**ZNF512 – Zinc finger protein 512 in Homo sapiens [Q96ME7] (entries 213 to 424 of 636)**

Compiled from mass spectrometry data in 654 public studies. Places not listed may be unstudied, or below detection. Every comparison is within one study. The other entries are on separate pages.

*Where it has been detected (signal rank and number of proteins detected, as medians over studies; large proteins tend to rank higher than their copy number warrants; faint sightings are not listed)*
A549 cells (Homo sapiens with Severe acute respiratory syndrome coronavirus 2) | no. 2700 of 6000 (2 studies, 2600 to 2800)
UT-7 cells | no. 2700 of 5900 (1 study)
lung | no. 3300 of 8800 (3 studies, 3300 to 7000)
MM6 cells | no. 2700 of 5900 (1 study)
fibroblasts | no. 3000 of 7300 (3 studies, 2500 to 3600)
BT-20 cells | no. 3200 of 8100 (1 study)
HCT116 cells | no. 2900 of 6500 (20 studies, middle half 2200 to 3300)
A549 cells (Homo sapiens with Human adenovirus C serotype 5) | no. 2700 of 5600 (1 study)
NB4 cells | no. 2500 of 4900 (2 studies, 2400 to 2600)
intermediate monocytes | no. 2300 of 4100 (1 study)
AC16 cells (Homo sapiens with Severe acute respiratory syndrome coronavirus 2) | no. 2400 of 4400 (1 study)
HMC3 cells | no. 3200 of 8100 (2 studies, 2300 to 4100)
OCI-AML5 cells | no. 2700 of 5900 (1 study)
olfactory mucosa | no. 2100 of 3300 (1 study)
HaCaT cells (Homo sapiens with Human alphaherpesvirus 1) | no. 2900 of 6600 (1 study)
HFFF2 cells | no. 2900 of 6700 (1 study)
acute myeloid leukemia cells | no. 2400 of 4300 (1 study)
T cells | no. 2400 of 4600 (4 studies, 940 to 3100)
HEK293T cells (Homo sapiens with Severe acute respiratory syndrome coronavirus 2) | no. 2600 of 5200 (1 study)
JJN-3 cells | no. 3300 of 8400 (1 study)
A673 cells | no. 2800 of 5900 (2 studies, 2600 to 2900)
OCI-AML2 cells | no. 2800 of 6100 (1 study)
HPB-ALL cells | no. 2100 of 3200 (1 study)
kidney endothelial cells | no. 3400 of 8500 (1 study)
monocytes | no. 2300 of 3900 (1 study)
PEER cells | no. 2100 of 3400 (1 study)
pancreatic tumor | no. 3300 of 8200 (2 studies, 2700 to 3900)
LPS141 cells | no. 3000 of 6600 (1 study)
HUVEC | no. 3400 of 8500 (3 studies, 2900 to 5100)
frontal lobe | no. 2000 of 2900 (1 study)
NT2-D1 cells | no. 2600 of 4800 (1 study)
nasal epithelium ALI culture | no. 2400 of 4300 (1 study)
CD8+ CAR-T cells | no. 3000 of 6400 (1 study)
lung endothelial cells | no. 3400 of 8500 (1 study)
Huh7 xenograft tumor (Homo sapiens with Mus musculus) | no. 2500 of 4400 (1 study)
brain endothelial cells | no. 3400 of 8500 (1 study)
nasal epithelium ALI culture (Homo sapiens with Severe acute respiratory syndrome coronavirus 2) | no. 2400 of 4300 (1 study)
Huh7 cells | no. 3200 of 7600 (7 studies, 2800 to 4200)
22Rv1 cells | no. 2800 of 5600 (6 studies, 1400 to 4400)
HFFF-TERT fibroblasts | no. 3100 of 6900 (2 studies, 2800 to 3400)
right atrium | no. 2700 of 5300 (1 study)
patient-derived glioblastoma cells | no. 2400 of 4100 (1 study)
CaOV3 cells | no. 2700 of 5000 (1 study)
lung tumor | no. 3100 of 6800 (2 studies, 3000 to 3200)
EOL-1 cells | no. 2900 of 5900 (1 study)
exocrine pancreas | no. 2900 of 5800 (2 studies, 2200 to 3500)
hepatic stellate cells | no. 3000 of 6400 (1 study)
SUP-T1 cells | no. 2100 of 3100 (1 study)
LNCaP cells | no. 3100 of 6500 (4 studies, 2000 to 4300)
cervical squamous cell carcinoma cells | no. 3000 of 6300 (1 study)
RPMI-8226 cells | no. 3000 of 6200 (2 studies, 2900 to 3200)
MDA-MB-231 cells | no. 3200 of 7000 (9 studies, middle half 2900 to 4000)
Ishikawa cells | no. 3200 of 6800 (1 study)
Mono-Mac-6 cells | no. 3000 of 6000 (1 study)
left atrium | no. 2800 of 5300 (1 study)
iPSC-derived microglia | no. 3200 of 6700 (2 studies, 2300 to 4000)
MelJuSo cells | no. 3200 of 6700 (1 study)
nasal mucosa | no. 2400 of 4000 (1 study)
HMy2.C1R cells | no. 3400 of 7700 (1 study)
liver | no. 3400 of 7500 (2 studies, 3000 to 3700)
mesenchymal stem cells | no. 3300 of 7200 (2 studies, 2900 to 3700)
HSB-2 cells | no. 2200 of 3300 (1 study)
MV4-11 cells | no. 3200 of 6700 (3 studies, 2700 to 3500)
hippocampal graft (Homo sapiens with Mus musculus) | no. 3400 of 7600 (1 study)
N/TERT-1 keratinocytes | no. 3200 of 6900 (1 study)
BT40 cells | no. 2700 of 4600 (1 study)
choroid plexus organoids | no. 3100 of 6300 (1 study)
fibroblasts (Homo sapiens with Human betaherpesvirus 5) | no. 3200 of 6900 (1 study)
pericytes (Homo sapiens with Severe acute respiratory syndrome coronavirus 2) | no. 3200 of 6500 (1 study)
iPSC-derived midbrain progenitor cells | no. 3200 of 6700 (1 study)
cultured cancer cells | no. 3600 of 8300 (1 study)
HFFF-TERT fibroblasts (Homo sapiens with Vaccinia virus) | no. 3300 of 6900 (2 studies, 3000 to 3600)
iPSC-derived endothelial cells | no. 3200 of 6700 (1 study)
KG-1 cells | no. 3100 of 6000 (1 study)
skeletal muscle | no. 2800 of 5100 (1 study)
KURAMOCHI cells | no. 2800 of 5100 (1 study)
aortic endothelial cells | no. 3700 of 8600 (1 study)
PL-21 cells | no. 3000 of 5700 (1 study)
WaGa cells (Homo sapiens with Merkel cell polyomavirus) | no. 2600 of 4200 (1 study)
pericytes (Homo sapiens with Human immunodeficiency virus 1 with Severe acute respiratory syndrome coronavirus 2) | no. 3200 of 6500 (1 study)
osteosarcoma cells | no. 3400 of 7100 (1 study)
THP-1 macrophages (Homo sapiens with Vaccinia virus) | no. 3400 of 7200 (1 study)
VL-17A cells | no. 3100 of 6100 (1 study)
U-87 MG cells | no. 3600 of 7900 (2 studies, 2900 to 4300)
HEL cells | no. 3000 of 5500 (1 study)
pancreatic neuroendocrine neoplasm | no. 3400 of 7000 (1 study)
CCRF-CEM cells | no. 2400 of 3600 (1 study)
pancreas | no. 3200 of 6300 (2 studies, 2000 to 4400)
HFFF-TERT fibroblasts (Homo sapiens with Human betaherpesvirus 5) | no. 3400 of 7000 (2 studies, 2900 to 3900)
CD4+ CAR-T cells | no. 2900 of 5100 (1 study)
teratoma | no. 2400 of 3400 (1 study)
Caco-2 cells | no. 3200 of 6300 (2 studies, 3100 to 3300)
ES-2 cells | no. 2800 of 4800 (1 study)
OCI-AML3 cells | no. 3200 of 6000 (1 study)
Flp-In 293 cells | no. 3600 of 7700 (1 study)
QBI-293 cells | no. 3400 of 7000 (1 study)
cardiac endothelial cells | no. 3800 of 8400 (1 study)
Caco-2 cells (Homo sapiens with Severe acute respiratory syndrome coronavirus 2) | no. 3000 of 5200 (3 studies, 1900 to 3400)
granulosa cells | no. 3000 of 5200 (2 studies)
low-grade serous ovarian carcinoma cell lines | no. 3100 of 5500 (1 study)
iPSC-derived cardiomyocyte differentiation culture | no. 2800 of 4400 (1 study)
DAOY cells | no. 3500 of 7000 (1 study)
MOLM-13 cells | no. 3200 of 5800 (3 studies, 2400 to 4400)
K029A cells | no. 3300 of 6300 (1 study)
kidney tubular epithelial cells | no. 4100 of 9200 (1 study)
fibroblasts (Homo sapiens with human cytomegalovirus) | no. 3400 of 6600 (1 study)
MCF7 cells | no. 3800 of 8000 (6 studies, 3000 to 6200)
MIA PaCa-2 cells | no. 3500 of 6900 (4 studies, 2800 to 4000)
HCCLM3 cells | no. 3200 of 5800 (1 study)
SNU-C5 cells (Homo sapiens with Escherichia coli) | no. 4100 of 9100 (1 study)
dentate gyrus | no. 3000 of 4900 (1 study)
SK-MEL-147 cells | no. 3800 of 8000 (1 study)
bladder cancer cell lines | no. 3000 of 4900 (1 study)
LX-2 cells | no. 3700 of 7300 (2 studies, 3200 to 4100)
pancreatic islets | no. 2900 of 4700 (3 studies, 2100 to 2900)
umbilical vein endothelial cells | no. 3400 of 6200 (2 studies, 2700 to 4100)
melanoma | no. 3700 of 7300 (1 study)
MKL-1 cells (Homo sapiens with Merkel cell polyomavirus) | no. 2700 of 3900 (1 study)
high-grade glioma | no. 2900 of 4600 (1 study)
coronary artery smooth muscle cells | no. 2800 of 4000 (1 study)
cardiac organoids | no. 3100 of 5200 (2 studies, 2000 to 4300)
HT-29 cells | no. 4000 of 8300 (4 studies, 2700 to 4800)
synovial fibroblasts | no. 3400 of 6000 (1 study)
patient-derived tumoroids | no. 3600 of 6600 (1 study)
colon cancer cells | no. 3400 of 6100 (1 study)
SK-MEL-2 cells | no. 3600 of 6600 (1 study)
A549-ACE2 cells | no. 3300 of 5700 (3 studies, 2200 to 4100)
liver endothelial cells | no. 4100 of 8400 (1 study)
Calu-3 cells | no. 3800 of 7400 (2 studies, 3300 to 4400)
kidney | no. 3000 of 4500 (3 studies, 2100 to 3100)
thoracic aorta | no. 3700 of 6800 (1 study)
iPS cells | no. 3800 of 7100 (2 studies, 2600 to 4900)
Hs 578T cells | no. 3300 of 5600 (2 studies, 2900 to 3700)
SNU-C5 cells | no. 4000 of 8000 (1 study)
SUM159PT cells | no. 3600 of 6400 (3 studies, 3500 to 3600)
THP-1 macrophages | no. 3300 of 5500 (4 studies, 3300 to 3600)
SKOV3-IP1 cells | no. 3600 of 6300 (1 study)
foreskin fibroblasts | no. 3800 of 7200 (1 study)
HFF-1 cells | no. 3800 of 7200 (2 studies, 3000 to 4600)
HFFF-TERT fibroblasts (Homo sapiens with human cytomegalovirus) | no. 3800 of 7300 (1 study)
tonsil | no. 3200 of 5000 (1 study)
skin | no. 3300 of 5200 (1 study)
exocrine pancreas parenchyma | no. 3500 of 5900 (1 study)
A549-hACE2 cells | no. 3700 of 6700 (1 study)
UM-UC-3 cells | no. 3300 of 5200 (1 study)
TEX cells | no. 3800 of 6800 (1 study)
SD-1 cells | no. 3500 of 5700 (1 study)
A549-ACE2 cells (Homo sapiens with Severe acute respiratory syndrome coronavirus 2) | no. 3500 of 5700 (3 studies, 2300 to 4200)
NCI-H2030 cells | no. 3600 of 6200 (1 study)
prefrontal cortex | no. 4300 of 8500 (1 study)
renal proximal tubular epithelial cells | no. 4000 of 7500 (1 study)
renal proximal tubular epithelial cells (Homo sapiens with BK polyomavirus) | no. 4000 of 7500 (1 study)
A549-hACE2 cells (Homo sapiens with Severe acute respiratory syndrome coronavirus 2) | no. 3800 of 6700 (1 study)
hTERT RPE-1 cells | no. 4100 of 7800 (2 studies, 2700 to 5600)
dermal microvascular endothelial cells | no. 3800 of 6500 (1 study)
osteoblasts | no. 4000 of 7100 (1 study)
H441 cells | no. 4200 of 7700 (2 studies, 3700 to 4700)
AC16 cells | no. 3800 of 6500 (2 studies, 3400 to 4300)
dermal fibroblasts | no. 3900 of 6400 (3 studies, 2400 to 4700)
giant cell tumor of bone cells | no. 4000 of 7000 (1 study)
coronary artery endothelial cells | no. 3300 of 4800 (1 study)
hepatocytes | no. 3500 of 5200 (1 study)
kidney tubulointerstitium | no. 4000 of 6800 (1 study)
blood outgrowth endothelial cells | no. 4400 of 8300 (1 study)
A375 cells | no. 4300 of 7900 (2 studies, 4300 to 4400)
A549-ACE2 cells (Homo sapiens with Severe acute respiratory syndrome-related coronavirus) | no. 3700 of 5700 (1 study)
prostate cancer organoids | no. 4100 of 7100 (1 study)
Ramos cells | no. 3700 of 5500 (2 studies, 2600 to 4700)
VCaP cells | no. 4200 of 7100 (1 study)
GP2d cells | no. 3900 of 6200 (1 study)
luminal progenitor cells | no. 3800 of 5800 (1 study)
WM239A cells | no. 4200 of 7200 (1 study)
Huh7 cells (Homo sapiens with SARS coronavirus) | no. 4000 of 6500 (1 study)
bone marrow mesenchymal stem cells | no. 4200 of 7100 (1 study)
MCF10A cells | no. 4300 of 7300 (4 studies, 2200 to 5600)
LS174T cells | no. 3900 of 6000 (1 study)
mammary xenograft tumor (Homo sapiens with Mus musculus) | no. 4500 of 8100 (1 study)
2-cell embryo | no. 3900 of 6100 (1 study)
left ventricle | no. 3800 of 5600 (2 studies, 3500 to 4100)
A549 cells (Homo sapiens with Influenza B virus) | no. 3700 of 5300 (1 study)
Calu-3 cells (Homo sapiens with Severe acute respiratory syndrome coronavirus 2) | no. 4400 of 7400 (3 studies, 3600 to 4800)
GAMG cells | no. 4300 of 7000 (2 studies, 3600 to 4900)
vertebra bone marrow | no. 3800 of 5400 (1 study)
LS1034 cells | no. 4600 of 7900 (1 study)
bone marrow mesenchymal stromal cells | no. 4000 of 5800 (1 study)
liver metastasis | no. 4400 of 7000 (1 study)
gastric cancer cell lines | no. 4500 of 7500 (1 study)
iPSC-derived macrophages | no. 5000 of 9100 (1 study)
vertebra | no. 4000 of 5700 (1 study)
bone marrow plasma cells | no. 4000 of 5900 (1 study)
trophectoderm-like cells | no. 4900 of 8600 (1 study)
BLM cells | no. 4700 of 7700 (1 study)
A431 cells | no. 4800 of 7900 (1 study)
LNCaP AI cells | no. 4500 of 6700 (1 study)
valve interstitial cells | no. 4800 of 7600 (1 study)
white matter | no. 4600 of 6900 (1 study)
microglia | no. 4700 of 7200 (1 study)
colorectal tumor | no. 5500 of 10000 (1 study)
IMR-90 cells | no. 4800 of 7500 (1 study)
HFFF2 cells (Homo sapiens with Human betaherpesvirus 5) | no. 4700 of 6800 (1 study)
mesangial cells | no. 4700 of 6800 (1 study)
MFM223 and MDA-MB-231 cells | no. 4800 of 6900 (1 study)
HaCaT cells | no. 5300 of 8400 (3 studies, 2900 to 5900)
urothelial cells (Homo sapiens with BK polyomavirus) | no. 5100 of 7500 (1 study)
MCF7 and T47D cells | no. 5100 of 7400 (1 study)
HEK293 Flp-In cells | no. 5400 of 8400 (1 study)
lymphoma cell lines | no. 6100 of 9100 (1 study)
PANC-1 cells | no. 5900 of 8600 (1 study)
SW1463 cells | no. 5900 of 8600 (1 study)

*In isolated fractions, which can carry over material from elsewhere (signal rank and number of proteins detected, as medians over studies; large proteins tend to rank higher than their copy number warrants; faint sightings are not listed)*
HEK293 cells, polysome fractions 11-20 | no. 160 of 2300 (1 study)
HEK293 cells, polysome fractions 9-10 | no. 240 of 2900 (1 study)
H1299 cells, nuclear inclusions | no. 310 of 3300 (1 study)